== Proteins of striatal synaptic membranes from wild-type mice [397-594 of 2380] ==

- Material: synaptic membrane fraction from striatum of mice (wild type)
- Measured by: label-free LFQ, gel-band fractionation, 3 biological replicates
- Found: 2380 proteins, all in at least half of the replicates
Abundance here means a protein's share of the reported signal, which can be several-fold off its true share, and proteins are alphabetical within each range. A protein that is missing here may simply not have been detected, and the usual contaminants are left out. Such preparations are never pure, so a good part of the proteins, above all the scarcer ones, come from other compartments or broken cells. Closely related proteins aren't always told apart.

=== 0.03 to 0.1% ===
symbol,protein_id,protein_name,usual_location
Atp6v1g2,Q9WTT4,V-type proton ATPase subunit G 2,melanosome and cytoplasmic vesicle
Epb41l3,Q9WV92,Band 4.1-like protein 3,cytoplasm and cytoskeleton
Lynx1,P0DP60,Ly-6/neurotoxin-like protein 1,cell membrane and cell projection
Marcks,P26645,Myristoylated alanine-rich C-kinase substrate,cell membrane and cytoplasm
Nrxn1,Q9CS84,Neurexin-1,presynaptic cell membrane
Prkar2b,P31324,cAMP-dependent protein kinase type II-beta regulatory subunit,cytoplasm and cell membrane
Ttn,A2ASS6,Titin,cytoplasm and nucleus

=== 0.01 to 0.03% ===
gene_name,accession,description,usual_location
Aak1,Q3UHJ0,AP2-associated protein kinase 1,cell membrane and membrane
Acly,Q91V92,ATP-citrate synthase,cytoplasm and cytosol
Actn1,Q7TPR4,Alpha-actinin-1,cytoplasm and cytoskeleton
Actr2,P61161,Actin-related protein 2,cytoplasm and cytoskeleton
Actr3,Q99JY9,Actin-related protein 3,cytoplasm and cytoskeleton
Adam22,Q9R1V6,Disintegrin and metalloproteinase domain-containing protein 22,cell membrane and cell projection
Afg3l2,Q8JZQ2,Mitochondrial inner membrane m-AAA protease component AFG3L2,mitochondrion
Agk,Q9ESW4,"Acylglycerol kinase, mitochondrial",mitochondrion
Aifm1,Q9Z0X1,"Apoptosis-inducing factor 1, mitochondrial",mitochondrion and cytoplasm
Akap5,D3YVF0,A-kinase anchor protein 5,postsynaptic recycling endosome membrane and cell projection
Alcam,Q61490,CD166 antigen,cell membrane and cell projection
Amph,Q7TQF7,Amphiphysin,cytoplasmic vesicle and secretory vesicle
Aqp4,P55088,Aquaporin-4,cell membrane and basolateral cell membrane
Arf5,P84084,ADP-ribosylation factor 5,Golgi and cytoplasm
Arhgdia,Q99PT1,Rho GDP-dissociation inhibitor 1,cytoplasm
Arl8a,Q8VEH3,ADP-ribosylation factor-like protein 8A,late endosome membrane and lysosome
Arpc1a,Q9R0Q6,Actin-related protein 2/3 complex subunit 1A,cytoplasm and cytoskeleton
Arpc3,Q9JM76,Actin-related protein 2/3 complex subunit 3,cytoplasm and cytoskeleton
Arpc4,P59999,Actin-related protein 2/3 complex subunit 4,cytoplasm and cytoskeleton
Atad3a,Q925I1,ATPase family AAA domain-containing protein 3A,mitochondrion
Atcay,Q8BHE3,Caytaxin,cell projection and axon
Atp1b3,P97370,Sodium/potassium-transporting ATPase subunit beta-3,apical cell membrane and basolateral cell membrane
Atp2b4,Q6Q477,Plasma membrane calcium-transporting ATPase 4,membrane and cell projection
Atp6v1g1,Q9CR51,V-type proton ATPase subunit G 1,apical cell membrane
Atp8a1,P70704,Phospholipid-transporting ATPase IA,cytoplasmic vesicle and secretory vesicle
Bin1,O08539,Myc box-dependent-interacting protein 1,nucleus and cytoplasm
Ca2,P00920,Carbonic anhydrase 2,cytoplasm and cell membrane
Cacna2d3,Q9Z1L5,Voltage-dependent calcium channel subunit alpha-2/delta-3,membrane
Cadm4,Q8R464,Cell adhesion molecule 4,membrane
Cadps,Q80TJ1,Calcium-dependent secretion activator 1,synapse and cytoplasmic vesicle
Calb1,P12658,Calbindin,
Camk2d,Q6PHZ2,Calcium/calmodulin-dependent protein kinase type II subunit delta,cell membrane and sarcolemma
Camk2g,Q923T9,Calcium/calmodulin-dependent protein kinase type II subunit gamma,sarcoplasmic reticulum membrane
Cand1,Q6ZQ38,Cullin-associated NEDD8-dissociated protein 1,cytoplasm and nucleus
Cap2,Q9CYT6,Adenylyl cyclase-associated protein 2,cell membrane
Capza2,P47754,F-actin-capping protein subunit alpha-2,
Capzb,P47757,F-actin-capping protein subunit beta,cytoplasm and cytoskeleton
Cct2,P80314,T-complex protein 1 subunit beta,cytoplasm
Cct8,P42932,T-complex protein 1 subunit theta,cytoplasm and cytoskeleton
Cd47,Q61735,Leukocyte surface antigen CD47,cell membrane
Chchd6,Q91VN4,MICOS complex subunit Mic25,mitochondrion
Clta,O08585,Clathrin light chain A,cytoplasmic vesicle membrane and membrane
Cltb,Q6IRU5,Clathrin light chain B,cytoplasmic vesicle membrane and membrane
Cmtm5,Q9D6G9,CKLF-like MARVEL transmembrane domain-containing protein 5,membrane
Cnrip1,Q5M8N0,CB1 cannabinoid receptor-interacting protein 1,
Coa3,Q9D2R6,"Cytochrome c oxidase assembly factor 3 homolog, mitochondrial",mitochondrion
Comtd1,Q8BIG7,Catechol O-methyltransferase domain-containing protein 1,membrane
Coro1a,O89053,Coronin-1A,cytoplasm and cytoskeleton
Cox7a2,P48771,"Cytochrome c oxidase subunit 7A2, mitochondrial",mitochondrion
Crym,O54983,Ketimine reductase mu-crystallin,cytoplasm
Csrp1,P97315,Cysteine and glycine-rich protein 1,nucleus
Ctbp1,O88712,C-terminal-binding protein 1,cytoplasm and nucleus
Ctsd,P18242,Cathepsin D,lysosome and melanosome
Cyb5r3,Q9DCN2,NADH-cytochrome b5 reductase 3,endoplasmic reticulum and mitochondrion
Ddt,O35215,D-dopachrome decarboxylase,cytoplasm
Dhrs1,Q99L04,Dehydrogenase/reductase SDR family member 1,endoplasmic reticulum
Diras2,Q5PR73,GTP-binding protein Di-Ras2,cell membrane
Dnm1l,Q8K1M6,Dynamin-1-like protein,cytoplasm and cytosol
Dnm3,Q8BZ98,Dynamin-3,cytoplasm and cytoskeleton
Dpysl3,Q62188,Dihydropyrimidinase-related protein 3,cytoplasm and cell projection
Eef1a1,P10126,Elongation factor 1-alpha 1,cytoplasm and nucleus
Epb41l1,Q9Z2H5,Band 4.1-like protein 1,cytoplasm and cytoskeleton
Epb41l2,O70318,Band 4.1-like protein 2,cytoplasm and cytoskeleton
Etfb,Q9DCW4,Electron transfer flavoprotein subunit beta,mitochondrion
Exoc4,O35382,Exocyst complex component 4,midbody and midbody ring
Fabp5,Q05816,Fatty acid-binding protein 5,cytoplasm and nucleus
Fam162a,Q9D6U8,Protein FAM162A,mitochondrion
Fasn,P19096,Fatty acid synthase,cytoplasm and melanosome
Fis1,Q9CQ92,Mitochondrial fission 1 protein,mitochondrion and peroxisome
Flot2,Q60634,Flotillin-2,cell membrane and membrane
Fth1,P09528,Ferritin heavy chain,cytoplasm and cytoplasmic vesicle
Gabarapl2,P60521,Gamma-aminobutyric acid receptor-associated protein-like 2,cytoplasmic vesicle and autophagosome
Gabbr2,Q80T41,Gamma-aminobutyric acid type B receptor subunit 2,cell membrane and postsynaptic cell membrane
Gabra1,P62812,Gamma-aminobutyric acid receptor subunit alpha-1,postsynaptic cell membrane and cell membrane
Gabrb2,P63137,Gamma-aminobutyric acid receptor subunit beta-2,postsynaptic cell membrane and cell membrane
Gda,Q9R111,Guanine deaminase,
Gdap1l1,Q8VE33,Ganglioside-induced differentiation-associated protein 1-like 1,
Gdi2,Q61598,Rab GDP dissociation inhibitor beta,cytoplasm and membrane
Gk,Q64516,Glycerol kinase,mitochondrion and nucleus
Gna11,P21278,Guanine nucleotide-binding protein subunit alpha-11,cell membrane and cytoplasm
Gna13,P27601,Guanine nucleotide-binding protein subunit alpha-13,membrane and melanosome
Gnal,Q8CGK7,Guanine nucleotide-binding protein G(olf) subunit alpha,cell membrane
Gnaz,O70443,Guanine nucleotide-binding protein G(z) subunit alpha,membrane
Gnb5,P62881,Guanine nucleotide-binding protein subunit beta-5,membrane
Gpr158,Q8C419,Metabotropic glycine receptor,cell membrane and postsynaptic cell membrane
Gpx4,O70325,Phospholipid hydroperoxide glutathione peroxidase GPX4,mitochondrion and cytoplasm
Gria1,P23818,Glutamate receptor 1,cell membrane and endoplasmic reticulum
Gria3,Q9Z2W9,Glutamate receptor 3,cell membrane and postsynaptic cell membrane
Grid1,Q61627,"Glutamate receptor ionotropic, delta-1",postsynaptic cell membrane
Gstm5,P48774,Glutathione S-transferase Mu 5,cytoplasm
Gstp1/Gstp2,P19157,Glutathione S-transferase P 1,cytoplasm and mitochondrion
Hadhb,Q99JY0,"Trifunctional enzyme subunit beta, mitochondrial",mitochondrion and endoplasmic reticulum
Hsd17b10,O08756,3-hydroxyacyl-CoA dehydrogenase type-2,mitochondrion
Hspa12a,Q8K0U4,Heat shock 70 kDa protein 12A,cytoplasm and nucleus
Hspa4,Q61316,Heat shock 70 kDa protein 4,cytoplasm
Hspa5,P20029,Endoplasmic reticulum chaperone BiP,endoplasmic reticulum and melanosome
Igsf11,P0C673,Immunoglobulin superfamily member 11,cell membrane
Ildr2,B5TVM2,Immunoglobulin-like domain-containing receptor 2,endoplasmic reticulum and cell junction
Iqsec1,Q8R0S2,IQ motif and SEC7 domain-containing protein 1,cytoplasm and nucleus
Iqsec2,Q5DU25,IQ motif and SEC7 domain-containing protein 2,cytoplasm
Kcnab2,P62482,Voltage-gated potassium channel subunit beta-2,cytoplasm and membrane
Kcnj10,Q9JM63,ATP-sensitive inward rectifier potassium channel 10,membrane and basolateral cell membrane
Kcnma1,Q08460,Calcium-activated potassium channel subunit alpha-1,cell membrane
L1cam,P11627,Neural cell adhesion molecule L1,cell membrane and cell projection
Letm1,Q9Z2I0,Mitochondrial proton/calcium exchanger protein,mitochondrion
Lin7a,Q8JZS0,Protein lin-7 homolog A,cell membrane and basolateral cell membrane
Lin7b,O88951,Protein lin-7 homolog B,cell membrane and basolateral cell membrane
Lingo1,Q9D1T0,Leucine-rich repeat and immunoglobulin-like domain-containing nogo receptor-interacting protein 1,cell membrane
Mal2,Q8BI08,Protein MAL2,cell membrane and apical cell membrane
Map2k1,P31938,Dual specificity mitogen-activated protein kinase kinase 1,cytoplasm and cytoskeleton
Mapk1,P63085,Mitogen-activated protein kinase 1,cytoplasm and cytoskeleton
Mff,Q6PCP5,Mitochondrial fission factor,mitochondrion and peroxisome
Mfn2,Q80U63,Mitofusin-2,mitochondrion
Mtarc2,Q922Q1,Mitochondrial amidoxime reducing component 2,mitochondrion and peroxisome
Mtch1,Q791T5,Mitochondrial carrier homolog 1,mitochondrion
Mtnd4,P03911,NADH-ubiquinone oxidoreductase chain 4,mitochondrion
Mtpn,P62774,Myotrophin,cytoplasm and nucleus
Mtx2,O88441,Metaxin-2,mitochondrion
Napa,Q9DB05,Alpha-soluble NSF attachment protein,cell membrane
Napg,Q9CWZ7,Gamma-soluble NSF attachment protein,membrane and Golgi
Ncam2,O35136,Neural cell adhesion molecule 2,cell membrane
Nckap1,P28660,Nck-associated protein 1,cell membrane and cell projection
Nefl,P08551,Neurofilament light polypeptide,cell projection and axon
Nefm,P08553,Neurofilament medium polypeptide,cytoplasm and cytoskeleton
Negr1,Q80Z24,Neuronal growth regulator 1,cell membrane
Nme2,Q01768,Nucleoside diphosphate kinase B,cytoplasm and cell projection
Nnt,Q61941,"NAD(P) transhydrogenase, mitochondrial",mitochondrion
Nrcam,Q810U4,Neuronal cell adhesion molecule,cell membrane and cell projection
Ociad2,Q9D8W7,OCIA domain-containing protein 2,endosome and mitochondrion
Pals2,Q9JLB0,Protein PALS2,membrane
Pc,Q05920,"Pyruvate carboxylase, mitochondrial",mitochondrion
Pclo,Q9QYX7,Protein piccolo,presynaptic active zone
Pde1b,Q01065,"Dual specificity calcium/calmodulin-dependent 3',5'-cyclic nucleotide phosphodiesterase 1B",cytoplasm and cytosol
Pdhx,Q8BKZ9,"Pyruvate dehydrogenase protein X component, mitochondrial",mitochondrion
Pdia3,P27773,Protein disulfide-isomerase A3,endoplasmic reticulum and melanosome
Pdxk,Q8K183,Pyridoxal kinase,cytoplasm and cytosol
Pfkp,Q9WUA3,"ATP-dependent 6-phosphofructokinase, platelet type",cytoplasm
Pgam5,Q8BX10,"Serine/threonine-protein phosphatase PGAM5, mitochondrial",mitochondrion
Pgrmc1,O55022,Membrane-associated progesterone receptor component 1,microsome membrane and endoplasmic reticulum
Phyhip,Q8K0S0,Phytanoyl-CoA hydroxylase-interacting protein,
Pi4ka,E9Q3L2,Phosphatidylinositol 4-kinase alpha,cytoplasm and cell membrane
Plgrkt,Q9D3P8,Plasminogen receptor (KT),cell membrane
Plpp3,Q99JY8,Phospholipid phosphatase 3,cell membrane and basolateral cell membrane
Plxna4,Q80UG2,Plexin-A4,cell membrane
Ppp1cb,P62141,Serine/threonine-protein phosphatase PP1-beta catalytic subunit,cytoplasm and nucleus
Ppp2ca,P63330,Serine/threonine-protein phosphatase 2A catalytic subunit alpha isoform,cytoplasm and nucleus
Prkacb,P68181,cAMP-dependent protein kinase catalytic subunit beta,cytoplasm and cell membrane
Prnp,P04925,Major prion protein,cell membrane and Golgi
Prxl2a,Q9CYH2,Peroxiredoxin-like 2A,cytoplasm and secreted
Psma7,Q9Z2U0,Proteasome subunit alpha type-7,cytoplasm and nucleus
Psmb5,O55234,Proteasome subunit beta type-5,cytoplasm and nucleus
Pvalb,P32848,Parvalbumin alpha,
Pygb,Q8CI94,"Glycogen phosphorylase, brain form",
Rab18,P35293,Ras-related protein Rab-18,endoplasmic reticulum and Golgi
Rab1a,P62821,Ras-related protein Rab-1A,Golgi and endoplasmic reticulum
Rab3b,Q9CZT8,Ras-related protein Rab-3B,cell membrane and Golgi
Rab5a,Q9CQD1,Ras-related protein Rab-5A,cell membrane and early endosome membrane
Rap2a,Q80ZJ1,Ras-related protein Rap-2a,midbody and cell projection
Rapgef4,Q9EQZ6,Rap guanine nucleotide exchange factor 4,cytoplasm and membrane
Rhot1,Q8BG51,Mitochondrial Rho GTPase 1,mitochondrion
S100a13,P97352,Protein S100-A13,cytoplasm and secreted
Scamp1,Q8K021,Secretory carrier-associated membrane protein 1,Golgi and recycling endosome membrane
Sccpdh,Q8R127,Saccharopine dehydrogenase-like oxidoreductase,
Sec61b,Q9CQS8,Protein transport protein Sec61 subunit beta,endoplasmic reticulum
Slc1a4,O35874,Neutral amino acid transporter A,membrane and melanosome
Slc25a1,Q8JZU2,"Tricarboxylate transport protein, mitochondrial",mitochondrion
Slc38a3,Q9DCP2,Sodium-coupled neutral amino acid transporter 3,cell membrane and basolateral cell membrane
Slc6a17,Q8BJI1,Sodium-dependent neutral amino acid transporter SLC6A17,cytoplasmic vesicle and secretory vesicle
Slc6a3,Q61327,Sodium-dependent dopamine transporter,cell membrane and cell projection
Slc6a9,P28571,Sodium- and chloride-dependent glycine transporter 1,cell membrane
Slc8a1,P70414,Sodium/calcium exchanger 1,cell membrane
Snph,Q80U23,Syntaphilin,membrane and synapse
Stip1,Q60864,Stress-induced-phosphoprotein 1,cytoplasm and nucleus
Stum,Q0VBF8,Protein stum homolog,membrane
Synj2bp,Q9D6K5,Synaptojanin-2-binding protein,mitochondrion and cytoplasm
Taldo1,Q93092,Transaldolase,nucleus and cytoplasm
Timm10b,Q9WV96,Mitochondrial import inner membrane translocase subunit Tim10 B,mitochondrion
Timm13,P62075,Mitochondrial import inner membrane translocase subunit Tim13,mitochondrion
Tomm22,Q9CPQ3,Mitochondrial import receptor subunit TOM22 homolog,mitochondrion
Tomm40,Q9QYA2,Mitochondrial import receptor subunit TOM40 homolog,mitochondrion
Tuba1b,P05213,Tubulin alpha-1B chain,cytoplasm and cytoskeleton
Txn,P10639,Thioredoxin,nucleus and cytoplasm
Ube2n,P61089,Ubiquitin-conjugating enzyme E2 N,nucleus and cytoplasm
Ube2v2,Q9D2M8,Ubiquitin-conjugating enzyme E2 variant 2,
Vamp1,Q62442,Vesicle-associated membrane protein 1,cytoplasmic vesicle and secretory vesicle
Vapa,Q9WV55,Vesicle-associated membrane protein-associated protein A,endoplasmic reticulum and cell membrane
Vapb,Q9QY76,Vesicle-associated membrane protein-associated protein B,endoplasmic reticulum
Vcp,Q01853,Transitional endoplasmic reticulum ATPase,cytoplasm and cytosol
Vps35,Q9EQH3,Vacuolar protein sorting-associated protein 35,cytoplasm and membrane
Wdr1,O88342,WD repeat-containing protein 1,cytoplasm and cytoskeleton
Wdr7,Q920I9,WD repeat-containing protein 7,